Itga4 – Integrin alpha-4, Mus musculus

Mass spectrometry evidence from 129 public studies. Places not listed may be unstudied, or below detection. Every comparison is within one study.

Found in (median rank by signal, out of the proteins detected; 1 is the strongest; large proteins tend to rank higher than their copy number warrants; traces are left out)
mesangial cells — #440 of 3500 (1 study)
kidney glomerulus — #830 of 8800 (1 study)
RAW264.7 cells — #820 of 5300 (3 studies, 410 to 880)
blood myeloid cells — #1000 of 6000 (1 study)
Ba/F3 cells — #1200 of 4900 (3 studies, 1000 to 3600)
blood progenitor cells — #1600 of 8300 (1 study)
bone marrow inflammatory monocytes — #1500 of 6700 (1 study)
bone marrow — #1200 of 4400 (4 studies, 1100 to 3500)
immortalized macrophages — #1300 of 4900 (1 study)
Hoxb8-FL cells — #970 of 2600 (1 study)
immortalized bone marrow-derived macrophages — #1600 of 5100 (3 studies, 1400 to 1900)
glomeruli — #2200 of 9700 (1 study)
hematopoietic progenitor cells — #1900 of 6600 (1 study)
natural killer cells — #1700 of 4600 (1 study)
preMegE bone marrow progenitors — #1600 of 4200 (1 study)
bone marrow monocytes — #1600 of 4100 (1 study)
femur — #2000 of 6200 (1 study)
IMG microglial cells — #2300 of 7700 (2 studies, 2100 to 2400)
spinal cord macrophages — #2400 of 8400 (1 study)
preCFU-E bone marrow progenitors — #1800 of 4400 (1 study)
BV-2 cells — #2300 of 7100 (2 studies, 880 to 3600)
lineage-negative bone marrow cells — #1700 of 4000 (1 study)
T-cell blasts — #1700 of 4100 (1 study)
pelvis — #2200 of 6100 (1 study)
B16 cells — #2100 of 5600 (1 study)
RAW264.7 cells (Mus musculus with Streptococcus suis) — #1500 of 2800 (1 study)
glomerulus — #2000 of 5100 (4 studies, 1300 to 2500)
B16-F10 cells — #2500 of 7400 (1 study)
Hoxb8 progenitor cells — #2000 of 4800 (1 study)
forearm bone — #2300 of 6400 (1 study)
AML cells — #2200 of 5600 (1 study)
pre-B cells — #1600 of 3100 (1 study)
preosteoclasts — #2200 of 5600 (1 study)
Hoxb8-derived macrophages — #2200 of 5100 (2 studies, 2100 to 2200)
BMA3.1A7 cells — #2300 of 5500 (1 study)
spleen — #2600 of 7000 (10 studies, middle half 2200 to 2900)
Hoxb8-derived neutrophils — #2000 of 3900 (1 study)
tail tendon — #1600 of 2300 (1 study)
bone marrow-derived macrophages — #2600 of 6200 (6 studies, 2000 to 3000)
J774A.1 cells — #2600 of 5900 (1 study)
peritoneal macrophages — #2700 of 6800 (1 study)
calvaria — #2300 of 4600 (1 study)
peritoneal exudate cells — #2400 of 4700 (1 study)
MutuDC cells — #2900 of 6400 (1 study)
microglia — #2900 of 6100 (2 studies, 1200 to 4600)
cancer-associated fibroblasts — #2800 of 5500 (1 study)
spleen B cells — #2900 of 5900 (2 studies, 2700 to 3000)
CD8+ T cells — #3200 of 7100 (3 studies, 3100 to 4900)
cytotoxic T cells — #3100 of 6600 (1 study)
activated B cells — #3400 of 7800 (2 studies, 3000 to 3700)
splenic red pulp macrophages — #3100 of 6400 (1 study)
CD4+ T cells — #3300 of 7100 (6 studies, 1900 to 3600)
B cells — #3200 of 6800 (2 studies, 2200 to 4200)
N9 microglia — #3200 of 6300 (1 study)
naive CD4+ T cells — #2700 of 4500 (1 study)
quadriceps muscle — #2400 of 3600 (1 study)
fetal liver HSPCs — #2500 of 3800 (1 study)
liver-recruited macrophages — #2800 of 4600 (1 study)
bone marrow neutrophils — #2700 of 4200 (1 study)
peritoneal mast cells — #2800 of 4700 (1 study)
bone marrow pro/pre-B cells — #2700 of 4200 (1 study)
brain endothelial cells — #3400 of 6400 (2 studies, 1800 to 5000)
naive CD8+ T cells — #3100 of 4700 (2 studies, 2700 to 3400)
jejunum — #4200 of 7600 (2 studies, 2800 to 5500)
marginal zone B cells — #3400 of 4900 (1 study)
splenic marginal zone B cells — #3400 of 4900 (1 study)
T cells — #3800 of 6100 (1 study)
thymus — #4700 of 7900 (2 studies, 4600 to 4800)
visceral adipose tissue — #4900 of 8700 (1 study)
hippocampus — #4500 of 6800 (1 study)
cortex — #4400 of 6700 (1 study)
lung — #5100 of 8400 (3 studies, 3900 to 5900)
subcutaneous adipose tissue — #5600 of 8700 (1 study)
colon — #5700 of 8800 (3 studies, 4900 to 6800)

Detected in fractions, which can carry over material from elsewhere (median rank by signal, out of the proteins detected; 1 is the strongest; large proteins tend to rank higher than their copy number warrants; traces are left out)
M1 myeloid leukemia cells, cell surface — #10 of 800 (1 study)
RAW264.7 cells, exosomes — #35 of 790 (1 study)
B16-F1 cells, extracellular vesicles — #52 of 1500 (1 study)
B16-F1R2 cells, extracellular vesicles — #63 of 1500 (1 study)
B16-F10 cells, extracellular vesicles — #100 of 1400 (2 studies, 57 to 150)
splenic dendritic cells, plasma membrane — #120 of 1400 (1 study)
COPI vesicles — #83 of 560 (1 study)
T-cell blasts, T-cell immunological synaptosomes — #220 of 3300 (1 study)
RAW264.7 cells, phagosomes — #270 of 2800 (1 study)
RAW264.7 osteoclast-like cells, extracellular vesicles — #130 of 610 (1 study)
induced regulatory T cells, cell surface — #280 of 2400 (1 study)
dermal microvascular endothelial cells, extracellular vesicles — #350 of 3300 (1 study)
T-cell blasts, exosomes — #530 of 3100 (1 study)
MH-S cells, extracellular vesicles — #670 of 4300 (1 study)
bone marrow, membranes — #970 of 8500 (1 study)
brain endothelial cells, extracellular vesicles — #760 of 4900 (1 study)
lung, extracellular vesicles — #710 of 3600 (1 study)
bone marrow-derived macrophages, phagosomes — #620 of 2100 (1 study)
lung, nuclear extract — #1800 of 7400 (1 study)

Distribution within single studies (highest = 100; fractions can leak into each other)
mesangial cells 100, glomerular endothelial cells 1
BV-2 cells 100, cultured microglia 12

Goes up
adipocyte-derived extracellular vesicles from epididymal white adipose tissue of male C57BL/6J mice, isolated by ultracentrifugation; obese vs lean mice, ultracentrifugation-isolated AdEVs: 2.1x (n=4)
primary B cells from mouse lymph nodes; MYCi361 vs untreated, both activated: 1.7x (n=3)
mouse Ba/F3 cells expressing FLT3-ITD with the insertion in the juxtamembrane domain; quizartinib (24 h) vs untreated: 2.3x (n=4)
mouse Ba/F3 cells expressing FLT3-ITD with the insertion in the tyrosine kinase domain; quizartinib (24 h) vs untreated: 2.1x (n=4)
C2C12 mouse myotubes; T-cadherin siRNA vs control siRNA: 2.3x (n=4)
CD8 T cells sorted from lymph nodes of P14 TCR-transgenic mice after in vitro peptide stimulation; PD184352 (2 uM) vs no inhibitor, both GP33-stimulated for 24 h: 1.8x (n=3)
CD8 T cells from spleen of mice; Ant2 knockout vs wild type: quantified only in Ant2 knockout (n=5)
in vitro activated cytotoxic T lymphocytes from mouse, maintained in IL-2; Usp30 knockout vs wild type, IL-2 maintained: 1.7x (n=4)
in vitro activated cytotoxic T lymphocytes from mouse, maintained in IL-2; Usp30 knockout vs wild type, both restimulated with anti-CD3 for 4.5 h: 1.6x (n=4)
immortalized bone-marrow-derived macrophages from mice; extracellular lipid IVa vs extracellular Kdo2-lipid A (1 ng/mL, 24 h): 3.2x (n=3)
cultured primary mouse mast cells; IgE and IL-4 vs untreated: 2.6x (n=4)
cultured primary mouse mast cells; IL-4 and IL-33 vs untreated: 5.7x (n=4)
cultured primary mouse mast cells; IgE, IL-4 and IL-33 vs untreated: 2.2x (n=4)
pancreas of mice; cerulein-induced acute pancreatitis vs sham: 1.8x (n=6)

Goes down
splenic follicular B cells from mice, sorted and activated in culture with anti-IgM and IL-4 for 24 h; Myc knockout vs control: 1.6x (n=3)
primary B cells from mouse lymph nodes, activated in culture; LPS + IL-4 stimulation vs naive: 2.4x (n=3)
primary B cells from mouse lymph nodes; activated vs naive: 4.4x (n=3)
CD19+ B cells sorted from lymph nodes of adult C57BL/6 mice; LPS and IL-4 (24 h) vs naive: 2.1x (n=3)
B cells purified from lymph nodes of adult C57BL/6 mice; anti-CD40 + IL-4 (40 h) vs naive: 3.2x (n=3)
B cells purified from lymph nodes of adult C57BL/6 mice; anti-IgM (40 h) vs naive: 1.5x (n=3)
B cells purified from lymph nodes of adult C57BL/6 mice; anti-IgM + anti-CD40 (40 h) vs naive: 2.2x (n=3)
B cells purified from lymph nodes of adult C57BL/6 mice; anti-IgM + anti-CD40 + IL-4 (40 h) vs naive: 9x (n=3)
B cells purified from lymph nodes of adult C57BL/6 mice; anti-IgM + IL-4 (40 h) vs naive: 7.3x (n=3)
sorted CD45-intermediate B220-intermediate IgM-negative pro- and pre-B cell precursors from bone marrow of mice; leukemia with heterozygous mutant IL7R vs control pro/pre-B cells: 1.5x (n=3)
primary CD4+ T cells from mice transduced with an empty vector; CD3/CD28 activation for 24 h vs non-stimulated, empty vector: 1.6x (n=4)
primary CD4+ T cells from mice transduced with an empty vector; CD3/CD28 activation for 48 h vs non-stimulated, empty vector: 2x (n=4)
Hoxb8-immortalized myeloid progenitors from C57BL/6 mice differentiated into macrophages in culture; CCDC134 knockout vs control sgRen: 1.8x (n=4)
immortalized bone-marrow-derived macrophages from mice; Pam3CSK4 (100 ng/mL, 6 h) vs untreated: 5x (n=3)
immortalized bone-marrow-derived macrophages from mice; extracellular Kdo2-lipid A (1 ng/mL, 24 h) vs untreated: 3.1x (n=3)
immortalized bone-marrow-derived macrophages from mice; Pam3CSK4 priming then transfected Kdo2-lipid A vs untreated: 2.1x (n=3)
immortalized bone-marrow-derived macrophages from mice; Pam3CSK4 priming then transfected lipid IVa vs untreated: 1.9x (n=3)
extracellular vesicles from J774 mouse macrophage cultures; Coxiella burnetii infection vs uninfected: 6.1x
allograft tumors of mouse melanoma cells grown in C57BL/6 mice; Ndufs4 knockout vs non-targeting control: 2.2x (n=4)
mouse RAW264.7 macrophage cell line; IFN-γ and LPS (24 h) vs untreated: 10x (n=3, technical repeats)
RAW264.7-Dox-Cas9 mouse macrophage cells with Cas9 induced by doxycycline; LPS vs untreated, in ROSA control knockout cells: 1.7x (n=3)
spleen of C57BL/6J mice; 4 weeks vs 1 week of age: 1.8x (n=10)
subcutaneous white adipose tissue of male C57BL/6J mice; cold (5 °C) vs thermoneutral (30 °C), 3 weeks: 2x (n=5)

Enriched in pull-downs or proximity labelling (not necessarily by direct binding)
streptavidin pull-downs of biotin-tagged proteins from OT-1 CD8+ T cells on DNA tension probe surfaces presenting pMHC N4; lock-HRP conjugate vs unlinked lock and HRP mixture, on pMHC N4 probes: 5.1x (n=3)
acyl-biotin exchange pull-downs from immortalized mouse bone marrow-derived macrophages; hydroxylamine-treated vs no-hydroxylamine control, untreated cells: 2.6x (n=3)
acyl-biotin exchange pull-downs from immortalized mouse bone marrow-derived macrophages; hydroxylamine-treated vs no-hydroxylamine control, LPS-stimulated cells: 2.8x (n=3)
neutravidin pull-downs from mouse J774A.1 macrophage cells; TGM4 pull-down vs control pull-down: quantified only in TGM4 (n=3)
neutravidin pull-downs from mouse splenocytes; TGM4 pull-down vs control pull-down: quantified only in TGM4 (n=3)

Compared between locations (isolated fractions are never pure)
Mus musculus; brain capillary fraction vs whole brain lysate: 17x higher (n=4)
Mus musculus; isolated brain endothelial cells vs full brain tissue: quantified only in Brain endothelial cells (n=4)
Mus musculus; cranial vs spinal motor neurons, both untreated at 0 h: 2.2x higher (n=2)
Mus musculus; mesangial cells vs endothelial cells: 100x higher (n=5)
Mus musculus; sorted mast cells vs total peritoneal exudate cells: 1.7x lower (n=6)
Mus musculus; pDC vs cDC1: 1.7x lower (n=4)
Mus musculus; pDC vs cDC2: 1.8x lower (n=4)
Mus musculus T-cell blasts; TIS vs parental cell lysate: 29x higher (n=3)
Mus musculus T-cell blasts; exosomes vs parental cell lysate: 14x higher (n=3)
Mus musculus T-cell blasts; TIS vs parental cell lysate: 14x higher (n=3)
Mus musculus T-cell blasts; exosomes vs parental cell lysate: 21x higher (n=3)
Mus musculus; thymus vs spleen: 2.1x lower (n=3)